## Proteins co-purifying with GFP-tagged Hrp48 from Drosophila melanogaster ovaries

Hrp48 (encoded by Hrb27C) is an hnRNP A/B-family RNA-binding protein needed for localization and translational control of oskar and gurken mRNAs in the oocyte. GFP-tagged Hrp48, expressed at near-physiological levels from a genomic fosmid, was immunopurified with an anti-GFP nanobody from RNase-treated whole-ovary lysates and compared with pull-downs from flies expressing GFP alone.

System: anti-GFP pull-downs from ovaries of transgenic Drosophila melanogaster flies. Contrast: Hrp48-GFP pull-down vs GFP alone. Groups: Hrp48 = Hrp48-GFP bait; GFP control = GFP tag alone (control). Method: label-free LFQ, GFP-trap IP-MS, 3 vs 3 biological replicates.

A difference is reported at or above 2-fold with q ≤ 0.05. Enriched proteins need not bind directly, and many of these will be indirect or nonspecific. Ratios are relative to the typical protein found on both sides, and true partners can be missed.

Of 843 proteins tested, 126 were enriched.

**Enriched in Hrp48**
Single-stranded DNA-binding protein, mitochondrial (mtSSB) [P54622] [440-fold, 3/3 agree]
Heterogeneous nuclear ribonucleoprotein 27C (Hrb27C) [P48809] [340-fold, 3/3 agree]
Poly [ADP-ribose] polymerase (Parp) [P35875] [59-fold, 3/3 agree]
Large ribosomal subunit protein eL28 (RpL28) [Q9VZS5] [44-fold, 3/3 agree]
Discs overgrown protein kinase (dco) [O76324] [38-fold, 3/3 agree]
Protein shuttle craft (stc) [P40798] [32-fold, 3/3 agree]
Not1, isoform E (Not1) [A8DY82] [28-fold, 3/3 agree]
Decapping protein 1, isoform A (DCP1) [Q9W1H5] [26-fold, 3/3 agree]
DNA-directed RNA polymerase II subunit RPB1 (Polr2A) [P04052] [23-fold, 3/3 agree]
Cleavage and polyadenylation specificity factor subunit 5 (Cpsf5) [Q9VSY2] [22-fold, 3/3 agree]
LD40489p (SF2) [Q9V3W7] [21-fold, 3/3 agree]
ATPase family AAA domain-containing protein 3A homolog (bor) [Q9VEX6] [19-fold, 3/3 agree]
Poly(A) RNA polymerase gld-2 homolog B (wisp) [Q9VYS4] [17-fold, 3/3 agree]
Bruno 1, isoform A (bru1) [Q960Z4] [15-fold, 3/3 agree]
Protein argonaute-2 (AGO2) [Q9VUQ5] [15-fold, 3/3 agree]
procollagen-proline 4-dioxygenase (PH4alphaEFB) [Q9VA69] [15-fold, 3/3 agree]
FI20148p1 (orb) [Q9VCN7] [13-fold, 3/3 agree]
RNA helicase (mahe) [Q9W3M7] [11-fold, 3/3 agree]
Eukaryotic translation initiation factor 4E1 (eIF4E1) [P48598] [10-fold, 3/3 agree]
Small ribosomal subunit protein uS5 (RpS2) [P31009] [8.8-fold, 3/3 agree]
Protein cup (cup) [Q9VMA3] [8.7-fold, 3/3 agree]
RNA helicase (DmRH5) [Q8MZI3] [8.4-fold, 3/3 agree]
Eukaryotic translation initiation factor 4E transporter (4E-T) [Q8IH18] [7-fold, 3/3 agree]
CCR4-NOT transcription complex subunit 3 (Not3) [Q7K126] [6.3-fold, 3/3 agree]
Large ribosomal subunit protein bL19m (mRpL19) [Q9VHN6] [5.6-fold, 3/3 agree]
Polyadenylate-binding protein (pAbp) [P21187] [5.5-fold, 3/3 agree]
Regulator of gene activity (Rga) [Q94547] [5.4-fold, 3/3 agree]
eIF4G [A8DZ29] [5.3-fold, 3/3 agree]
Trifunctional enzyme subunit alpha, mitochondrial (Mtpalpha) [Q8IPE8] [5.1-fold, 3/3 agree]
Ataxin-2 homolog (Atx2) [Q8SWR8] [4.7-fold, 3/3 agree]
Regulator of nonsense transcripts 1 homolog (Upf1) [Q9VYS3] [4.6-fold, 3/3 agree]
Deubiquitinase otu (otu) [P10383] [4.5-fold, 3/3 agree]
Casein kinase I isoform alpha (CkIalpha) [P54367] [4.2-fold, 3/3 agree]
Chorion protein S38 (Cp38) [P07183] [4.1-fold, 3/3 agree]
Ankyrin repeat and KH domain-containing protein mask (mask) [Q9VCA8] [4-fold, 3/3 agree]
Protein bicaudal C (BicC) [Q24009] [3.9-fold, 3/3 agree]
Nat1 [Q9VWI2] [3.8-fold, 3/3 agree]
Large ribosomal subunit protein uL16m (mRpL16) [Q9W547] [3.7-fold, 3/3 agree]
Large ribosomal subunit protein uL3m (mRpL3) [Q9VXQ0] [3.7-fold, 3/3 agree]
Kurtz arrestin (krz) [Q9V393] [3.4-fold, 3/3 agree]
acetyl-CoA C-acyltransferase (Mtpbeta) [Q9W1H8] [3.3-fold, 3/3 agree]

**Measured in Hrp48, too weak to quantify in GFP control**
FI05319p (IKKepsilon) [Q9V3Y8] [3/3 replicates]
Cleavage and polyadenylation specificity factor subunit 6 (Cpsf6) [Q9VSH4] [3/3 replicates]
FI21420p1 (Iqsec) [Q9VP80] [3/3 replicates]
RNA-binding protein spenito (nito) [Q7KMJ6] [3/3 replicates]
Polychaetoid, isoform A (pyd) [Q9VHK3] [3/3 replicates]
Anaphase promoting complex subunit 7, isoform A (APC7) [Q9W3Y6] [3/3 replicates]
Eukaryotic translation initiation factor 4G2, isoform A (eIF4G2) [Q9VCH1] [3/3 replicates]
DNA topoisomerase 3-alpha (Top3alpha) [Q9NG98] [3/3 replicates]
Protein encore (enc) [Q8MSX1] [3/3 replicates]
Myosin-VIIa (ck) [Q9V3Z6] [3/3 replicates]
Musashi, isoform H (msi) [A0A0B4KGY9] [3/3 replicates]
Protein associated with topo II related - 1, isoform A (Patr-1) [Q9VEN9] [3/3 replicates]
Enhancer of mRNA-decapping protein 3 (Edc3) [Q9VVI2] [3/3 replicates]
Probable ATP-dependent RNA helicase spindle-E (spn-E) [Q9VF26] [3/3 replicates]
Serine/threonine-protein phosphatase Pgam5, mitochondrial (Pgam5) [O46084] [3/3 replicates]
IP05441p (Dmel\CG31937) [Q9VQ39] [3/3 replicates]
Serine/arginine-rich splicing factor x16 (x16) [Q9V3V0] [3/3 replicates]
Protein argonaute (AGO1) [Q7KY08] [3/3 replicates]
Phosphatidylinositol 5-phosphate 4-kinase, isoform A (PIP4K) [Q8SXX1] [3/3 replicates]
Xylosyltransferase oxt (oxt) [Q7KVA1] [3/3 replicates]
poly(A)-specific ribonuclease (Pop2) [Q8I0I5] [3/3 replicates]
Large ribosomal subunit protein mL50 (mRpL50) [Q9V3E3] [3/3 replicates]
Large ribosomal subunit protein mL39 (mRpL39) [Q9VUJ0] [3/3 replicates]
Peroxisomal ATPase PEX1 (Pex1) [Q9VUC7] [3/3 replicates]
Phosphatidylinositol-3-phosphatase SAC1 (Sac1) [Q9W0I6] [3/3 replicates]
Large ribosomal subunit protein uL15m (mRpL15) [Q9VPF6] [3/3 replicates]
GEO02601p1 (EG:63B12.11) [Q9W551] [3/3 replicates]
CCR4-NOT transcription complex subunit 4 (Cnot4) [Q8IPB9] [3/3 replicates]
CG2124 (Dmel\CG2124) [Q9W2T3] [3/3 replicates]
Protein-tyrosine sulfotransferase (Tpst) [Q9VYB7] [3/3 replicates]
Large ribosomal subunit protein mL38 (mRpL38) [Q9VY48] [3/3 replicates]
c-Myc-binding protein homolog (CG17202) [Q9VG76] [3/3 replicates]
Programmed cell death protein 4 (Pdcd4) [Q9VY91] [3/3 replicates]
Small ribosomal subunit protein bS16m (mRpS16) [Q9V6Y3] [3/3 replicates]
Spindle assembly abnormal 4 (Sas-4) [Q9VI72] [3/3 replicates]
Large ribosomal subunit protein uL30m (mRpL30) [Q9W4I3] [3/3 replicates]
Nuclear pore complex protein Nup160 homolog (Nup160) [Q9VKJ3] [3/3 replicates]
Eukaryotic translation initiation factor 2 subunit 1 (eIF2alpha) [P41374] [3/3 replicates]
Large ribosomal subunit protein bL21m (mRpL21) [Q9VVX4] [3/3 replicates]
Translation initiation factor eIF2B subunit epsilon (eIF2Bepsilon) [Q9W541] [3/3 replicates]
GH07821p (mRpS22) [Q9VAY9] [3/3 replicates]
Secretory 16, isoform E (Sec16) [A8JUU1] [3/3 replicates]
non-specific serine/threonine protein kinase (Lk6) [Q9VGI5] [3/3 replicates]
Protein abnormal spindle (asp) [Q9VC45] [3/3 replicates]
LD23647p (Dmel\CG5787) [Q9VK59] [3/3 replicates]
Golgin-84 (Golgin84) [Q8SZ63] [3/3 replicates]
Small nuclear ribonucleoprotein-associated protein B (SmB) [Q05856] [3/3 replicates]
Midasin (Dmel\CG13185) [A8DYB0] [3/3 replicates]
Sphingosine-1-phosphate lyase (Sply) [Q9V7Y2] [3/3 replicates]
LD01461p (CG17014) [Q95RY2] [3/3 replicates]
Large ribosomal subunit protein uL10m (mRpL10) [Q9VPL3] [3/3 replicates]
Protein mahjong (mahj) [Q9W2F2] [3/3 replicates]
Nucleoplasmin-like protein (Nlp) [Q27415] [3/3 replicates]
Small ribosomal subunit protein mS31 (mRpS31) [Q9VUX1] [3/3 replicates]
PAN2-PAN3 deadenylation complex subunit PAN3 (PAN3) [Q95RR8] [3/3 replicates]
CCR4-NOT transcription complex subunit 9 (Rcd-1) [M9PF85] [3/3 replicates]
Large ribosomal subunit protein mL64 (CRIF) [Q9VP13] [3/3 replicates]
Large ribosomal subunit protein bL20m (mRpL20) [Q9VU36] [3/3 replicates]
Acylglycerol kinase, mitochondrial (Mulk) [Q9VL10] [3/3 replicates]
Small ribosomal subunit protein mS33 (mRpS33) [Q9VEV5] [3/3 replicates]
BTB/POZ domain-containing protein 9 (BTBD9) [Q9W2S3] [3/3 replicates]
Nuclear pore complex protein Nup98-Nup96 (Nup98-96) [Q9VCH5] [3/3 replicates]
Dual specificity protein phosphatase MPK-4 (MKP-4) [Q9VWF4] [3/3 replicates]
Hephaestus, isoform Q (heph) [E1JJ45] [3/3 replicates]
RecQ-like DNA helicase Blm (Blm) [Q9VGI8] [3/3 replicates]
Nucleoporin 43kD (Nup43) [Q9VE85] [3/3 replicates]
GH15728p (Dmel\CG13917) [Q9W0D3] [3/3 replicates]
LD32469p (SC35) [Q9V3T8] [3/3 replicates]
FERM, ARHGEF and pleckstrin domain-containing protein 1 (Cdep) [Q2M1E6] [3/3 replicates]
Unconventional myosin ID (Myo31DF) [Q23978] [3/3 replicates]
Very long-chain fatty acid transport protein (Fatp3) [Q8SXR7] [3/3 replicates]
Probable RNA helicase armi (armi) [Q6J5K9] [3/3 replicates]
RH07106p (Dmel\CG3061) [Q9VFP0] [3/3 replicates]
Queuosine 5'-phosphate N-glycosylase/hydrolase (Dmel\CG9752) [Q9W2I2] [3/3 replicates]
Shattered (shtd) [Q9VXV3] [3/3 replicates]
Carbohydrate kinase PfkB domain-containing protein (Dmel\CG2794) [Q9VPR3] [3/3 replicates]
5'-3' exoribonuclease 2 homolog (Rat1) [Q9VM71] [3/3 replicates]
PAN2-PAN3 deadenylation complex catalytic subunit PAN2 (PAN2) [A1Z7K9] [3/3 replicates]
Nucleolar GTP-binding protein 2 (Ns2) [Q7JXU4] [3/3 replicates]
Periodic tryptophan protein 1 homolog (nclb) [A1Z8D0] [3/3 replicates]
Lysosomal-trafficking regulator (mv) [Q9W060] [3/3 replicates]
DNA replication-related element factor, isoform A (Dref) [Q94883] [3/3 replicates]
Rapamycin-insensitive companion of Tor, isoform B (rictor) [X2JL73] [3/3 replicates]
Gem-associated protein 4a (Glos/Gem4b/Gem4c) [Q9W4N9] [3/3 replicates]
U1 small nuclear ribonucleoprotein 70 kDa (snRNP-U1-70K) [P17133] [3/3 replicates]

Many enriched proteins belong to the translational repression and mRNA decay machinery that acts on maternal transcripts: Cup, eIF4E1, 4E-T, the CCR4-NOT subunits Not1 and Not3, DCP1, Edc3 and Patr-1. The cytoplasmic polyadenylation factors Orb and Wispy and the oskar regulator Bruno 1 are also enriched, as are several cleavage and polyadenylation factors and RNA polymerase II. A few mitochondrial proteins such as mtSSB are strongly enriched and may be non-specific binders.